Title: Protein changes in human Huh7 hepatoma cells 48 hours after SARS-CoV infection

This comparison contrasts Huh7 hepatoma cells infected with SARS-CoV at a multiplicity of one against mock-infected cells, both harvested 48 hours later. SARS-CoV kills cells more gradually than MERS-CoV in this line, which allows a later time point. Huh7 cells retain partial innate immune signalling, so interferon-related proteins can be followed.

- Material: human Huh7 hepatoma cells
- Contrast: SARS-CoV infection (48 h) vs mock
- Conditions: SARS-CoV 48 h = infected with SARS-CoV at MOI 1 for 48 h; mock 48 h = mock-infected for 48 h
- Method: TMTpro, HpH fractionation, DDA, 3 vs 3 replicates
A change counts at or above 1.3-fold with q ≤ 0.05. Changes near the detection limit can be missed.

Of 6454 proteins tested, 68 were higher and 120 lower in “SARS-CoV 48 h” than in “mock 48 h”.

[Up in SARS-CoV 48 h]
N from Severe acute respiratory syndrome coronavirus: 7.7x, 3/3 agree, q=4e-06; 3a from Severe acute respiratory syndrome coronavirus: 7.3x, 3/3 agree, q=0.0001; M from Severe acute respiratory syndrome coronavirus: 7x, 3/3 agree, q=8e-05; GNG12: 1.7x, 3/3 agree, q=0.02; CBLL1: 1.7x, 3/3 agree, q=0.01; SNRPC: 1.6x, 3/3 agree, q=0.02; IPO8: 1.6x, 3/3 agree, q=0.03; CNPY3: 1.6x, 3/3 agree, q=0.01; S from Severe acute respiratory syndrome coronavirus: 1.5x, 3/3 agree, q=0.05; HIF1AN: 1.5x, 3/3 agree, q=0.02; UPP1: 1.5x, 3/3 agree, q=0.04; CRELD2: 1.5x, 3/3 agree, q=0.04; ANXA1: 1.5x, 3/3 agree, q=0.01; ERCC6L: 1.5x, 3/3 agree, q=0.03; HSPB1: 1.5x, 3/3 agree, q=0.01; TBCB: 1.5x, 3/3 agree, q=0.03; CBS: 1.5x, 3/3 agree, q=0.007; SPR: 1.5x, 3/3 agree, q=0.007; LZIC: 1.5x, 3/3 agree, q=0.03; NUTF2: 1.5x, 3/3 agree, q=0.03; CHORDC1: 1.5x, 3/3 agree, q=0.01; HSPH1: 1.5x, 3/3 agree, q=0.01; KIF11: 1.4x, 3/3 agree, q=0.01; EIF4A2: 1.4x, 3/3 agree, q=0.01; CUEDC2: 1.4x, 3/3 agree, q=0.05.
PEPD: 1.4x, 3/3 agree, q=0.01; TUBB3: 1.4x, 3/3 agree, q=0.05; LYPLA2: 1.4x, 3/3 agree, q=0.04; IVNS1ABP: 1.4x, 3/3 agree, q=0.04; KIF2C: 1.4x, 3/3 agree, q=0.02; BCAT1: 1.4x, 3/3 agree, q=0.04; NUDCD3: 1.4x, 3/3 agree, q=0.05; HSP90AA1: 1.4x, 3/3 agree, q=0.05; AAMDC: 1.4x, 3/3 agree, q=0.02; FKBP4: 1.4x, 3/3 agree, q=0.01; TARS1: 1.4x, 3/3 agree, q=0.03; PDXP: 1.4x, 3/3 agree, q=0.03; BLVRB: 1.4x, 3/3 agree, q=0.04; BOLA2: 1.4x, 3/3 agree, q=0.05; LMCD1: 1.4x, 3/3 agree, q=0.04; NDUFA4: 1.4x, 3/3 agree, q=0.03; DTYMK: 1.3x, 3/3 agree, q=0.04; TES: 1.3x, 3/3 agree, q=0.03; PGLS: 1.3x, 3/3 agree, q=0.02; UCHL1: 1.3x, 3/3 agree, q=0.04; NUDC: 1.3x, 3/3 agree, q=0.02; ANXA5: 1.3x, 3/3 agree, q=0.03; ETF1: 1.3x, 3/3 agree, q=0.05; GLTP: 1.3x, 3/3 agree, q=0.05; MOB1B: 1.3x, 3/3 agree, q=0.04.
CAP2: 1.3x, 3/3 agree, q=0.03; GNS: 1.3x, 3/3 agree, q=0.05; PSAT1: 1.3x, 3/3 agree, q=0.02; HSP90AB1: 1.3x, 3/3 agree, q=0.03; PREP: 1.3x, 3/3 agree, q=0.05; RNPEP: 1.3x, 3/3 agree, q=0.02; UNC45A: 1.3x, 3/3 agree, q=0.04; PHGDH: 1.3x, 3/3 agree, q=0.04; MVD: 1.3x, 3/3 agree, q=0.04; PAFAH1B2: 1.3x, 3/3 agree, q=0.04; LRRC20: 1.3x, 3/3 agree, q=0.04; BLVRA: 1.3x, 3/3 agree, q=0.05; PARK7: 1.3x, 3/3 agree, q=0.04; GSPT1: 1.3x, 3/3 agree, q=0.04; RTKN: 1.3x, 3/3 agree, q=0.02; EML2: 1.3x, 3/3 agree, q=0.05; CTH: 1.3x, 3/3 agree, q=0.03; NUDCD2: 1.3x, 3/3 agree, q=0.05.

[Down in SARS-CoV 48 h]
H1-2: 4.5x, 3/3 agree, q=0.004; H1-4: 4.3x, 3/3 agree, q=0.01; H1-0: 4.1x, 3/3 agree, q=0.004; H1-5: 4.1x, 3/3 agree, q=0.004; H1-3: 3.7x, 3/3 agree, q=0.004; H1-1: 3.6x, 3/3 agree, q=0.01; RBM3: 2.7x, 3/3 agree, q=0.004; RPL29: 2.6x, 3/3 agree, q=0.02; NKAPL: 2.4x, 3/3 agree, q=0.04; RPL4: 2.1x, 3/3 agree, q=0.007; RPL6: 2x, 3/3 agree, q=0.005; ARL6IP4: 2x, 3/3 agree, q=0.01; RPL32: 1.9x, 3/3 agree, q=0.004; RPL36A: 1.9x, 3/3 agree, q=0.02; SRRM1: 1.9x, 3/3 agree, q=0.02; RPL23A: 1.9x, 3/3 agree, q=0.03; SRSF11: 1.9x, 3/3 agree, q=0.04; HP1BP3: 1.9x, 3/3 agree, q=0.02; RPL37: 1.9x, 3/3 agree, q=0.03; SRSF5: 1.8x, 3/3 agree, q=0.009; H2BC5: 1.8x, 3/3 agree, q=0.05; FBL: 1.8x, 3/3 agree, q=0.02; RPL18: 1.8x, 3/3 agree, q=0.01; DDX21: 1.8x, 3/3 agree, q=0.007; RPL15: 1.8x, 3/3 agree, q=0.01; PRP4K: 1.8x, 3/3 agree, q=0.02; UQCRH: 1.8x, 3/3 agree, q=0.01.
H3-3A: 1.8x, 3/3 agree, q=0.005; LLPH: 1.8x, 3/3 agree, q=0.02; RPL14: 1.7x, 3/3 agree, q=0.05; RPL7A: 1.7x, 3/3 agree, q=0.02; H1-10: 1.7x, 3/3 agree, q=0.01; CHTOP: 1.7x, 3/3 agree, q=0.02; PDK1: 1.6x, 3/3 agree, q=0.007; RPL35: 1.6x, 3/3 agree, q=0.01; RNPS1: 1.6x, 3/3 agree, q=0.02; NOP56: 1.6x, 3/3 agree, q=0.02; C11orf98: 1.6x, 3/3 agree, q=0.01; CD38: 1.6x, 3/3 agree, q=0.02; MRPL57: 1.6x, 3/3 agree, q=0.007; RPL13: 1.6x, 3/3 agree, q=0.02; H2BC9: 1.6x, 3/3 agree, q=0.05; SURF6: 1.6x, 3/3 agree, q=0.03; DKC1: 1.6x, 3/3 agree, q=0.04; RPL34: 1.6x, 3/3 agree, q=0.01; RPS8: 1.6x, 3/3 agree, q=0.02; RSL1D1: 1.6x, 3/3 agree, q=0.01; EPPK1: 1.6x, 3/3 agree, q=0.007; MRPL15: 1.6x, 3/3 agree, q=0.01; PON1: 1.5x, 3/3 agree, q=0.04; ARGLU1: 1.5x, 3/3 agree, q=0.05; ZBTB5: 1.5x, 3/3 agree, q=0.04; NCL: 1.5x, 3/3 agree, q=0.03; ENPP3: 1.5x, 3/3 agree, q=0.05.
RRS1: 1.5x, 3/3 agree, q=0.05; EXOG: 1.5x, 3/3 agree, q=0.02; MACROH2A1: 1.5x, 3/3 agree, q=0.03; RPF2: 1.5x, 3/3 agree, q=0.05; BRIX1: 1.5x, 3/3 agree, q=0.05; SLC22A9: 1.5x, 3/3 agree, q=0.05; GLCE: 1.5x, 3/3 agree, q=0.04; ANXA13: 1.5x, 3/3 agree, q=0.02; EBNA1BP2: 1.5x, 3/3 agree, q=0.02; ASGR1: 1.5x, 3/3 agree, q=0.01; CHDH: 1.5x, 3/3 agree, q=0.02; MAK16: 1.5x, 3/3 agree, q=0.02; SELENOH: 1.5x, 3/3 agree, q=0.03; NOL7: 1.5x, 3/3 agree, q=0.02; RRBP1: 1.5x, 3/3 agree, q=0.05; RPL36: 1.5x, 3/3 agree, q=0.04; NUCKS1: 1.5x, 3/3 agree, q=0.01; RPL19: 1.4x, 3/3 agree, q=0.05; RRP1: 1.4x, 3/3 agree, q=0.02; HMGB3: 1.4x, 3/3 agree, q=0.04; PRPF38A: 1.4x, 3/3 agree, q=0.04; ACADS: 1.4x, 3/3 agree, q=0.05; NOP2: 1.4x, 3/3 agree, q=0.04; RSL24D1: 1.4x, 3/3 agree, q=0.05; NSA2: 1.4x, 3/3 agree, q=0.02; MRPS15: 1.4x, 3/3 agree, q=0.02; ACSL4: 1.4x, 3/3 agree, q=0.02.
MRPL41: 1.4x, 3/3 agree, q=0.04; REXO4: 1.4x, 3/3 agree, q=0.02; STK32C: 1.4x, 3/3 agree, q=0.05; HMGN1: 1.4x, 3/3 agree, q=0.05; DECR2: 1.4x, 3/3 agree, q=0.04; RPL13A: 1.4x, 3/3 agree, q=0.02; CYC1: 1.4x, 3/3 agree, q=0.03; NOP16: 1.4x, 3/3 agree, q=0.03; PNN: 1.4x, 3/3 agree, q=0.02; U2SURP: 1.4x, 3/3 agree, q=0.04; LYAR: 1.4x, 3/3 agree, q=0.01; HMOX1: 1.4x, 3/3 agree, q=0.04; CIRBP: 1.4x, 3/3 agree, q=0.03; COX20: 1.4x, 3/3 agree, q=0.05; TNS1: 1.4x, 3/3 agree, q=0.04; ACIN1: 1.4x, 3/3 agree, q=0.02; HNRNPR: 1.4x, 3/3 agree, q=0.04; H2BC20P: 1.4x, 3/3 agree, q=0.03; DDX46: 1.4x, 3/3 agree, q=0.04; BPNT2: 1.4x, 3/3 agree, q=0.03; KHDRBS1: 1.4x, 3/3 agree, q=0.03; CENPV: 1.4x, 3/3 agree, q=0.02; P3H3: 1.4x, 3/3 agree, q=0.03; ZNF512: 1.3x, 3/3 agree, q=0.03; GNL2: 1.3x, 3/3 agree, q=0.05; NAT14: 1.3x, 3/3 agree, q=0.03; RNPC3: 1.3x, 3/3 agree, q=0.05.
CYP51A1: 1.3x, 3/3 agree, q=0.03; SARDH: 1.3x, 3/3 agree, q=0.02; DDX18: 1.3x, 3/3 agree, q=0.05; FTSJ3: 1.3x, 3/3 agree, q=0.02; RPS23: 1.3x, 3/3 agree, q=0.03; GTPBP10: 1.3x, 3/3 agree, q=0.03; SCAF1: 1.3x, 3/3 agree, q=0.04; SSRP1: 1.3x, 3/3 agree, q=0.05; RPLP1: 1.3x, 3/3 agree, q=0.04; RPL27: 1.3x, 3/3 agree, q=0.04; NAGS: 1.3x, 3/3 agree, q=0.05; GPATCH4: 1.3x, 3/3 agree, q=0.04.

Viral nucleoprotein, ORF3a and membrane protein show the largest increases. On the host side, linker histone H1 variants fall roughly four-fold, together with large-subunit ribosomal proteins and nucleolar proteins such as fibrillarin, DDX21 and NOL7. Heat shock proteins HSPB1 and HSPH1 and the translation factor EIF4A2 rise modestly.